**Escherichia coli pdxB Erythronate-4-phosphate dehydrogenase**

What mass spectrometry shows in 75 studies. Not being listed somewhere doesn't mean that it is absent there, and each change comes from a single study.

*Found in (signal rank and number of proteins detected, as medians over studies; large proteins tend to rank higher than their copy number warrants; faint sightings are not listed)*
* cultured cells (Escherichia coli with Escherichia virus T7) — no. 330 of 2700 (1 study)
* cultured cells (Escherichia coli with Piromyces finnis) — no. 380 of 1600 (1 study)
* cultured cells — no. 460 of 1700 (66 studies, middle half 370 to 540)
* biofilm — no. 540 of 2100 (2 studies, 460 to 610)
* cultured cells (Escherichia coli with Escherichia phage hildybeyeler) — no. 620 of 2400 (1 study)
* cultured cells (Escherichia coli with Eggerthella lenta) — no. 470 of 1300 (1 study)
* adhered cells — no. 620 of 1000 (1 study)
* SNU-C5 cells (Homo sapiens with Escherichia coli) — no. 6300 of 9100 (1 study)

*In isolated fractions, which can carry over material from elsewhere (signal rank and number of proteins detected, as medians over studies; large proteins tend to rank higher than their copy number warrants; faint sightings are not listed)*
* culture medium (Escherichia phage lambda with Escherichia coli) — no. 360 of 1500 (1 study)
* cultured cells, soluble fraction — no. 520 of 2100 (1 study)
* cultured cells, insoluble fraction — no. 560 of 2200 (1 study)

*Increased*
* EPEC-0 infection (2 h) vs uninfected, in human SNU-C5 colorectal cancer cells: 3.5× (n=2)
* EPEC-2 infection (2 h) vs uninfected, in human SNU-C5 colorectal cancer cells: 14× (n=2)
* EPEC-1 TirAA infection (2 h) vs uninfected, in human SNU-C5 colorectal cancer cells: 18× (n=2)

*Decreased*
* 90 min outgrowth vs stationary phase (0 min), in Escherichia coli K-12 cells growing in LB: 1.7× (n=2)

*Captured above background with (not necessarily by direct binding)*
* RpoB-SPA pull-down vs untagged K12 mock pull-down, in anti-FLAG pull-downs from Escherichia coli K12 lysate with TEV elution: 110× (n=3, technical repeats)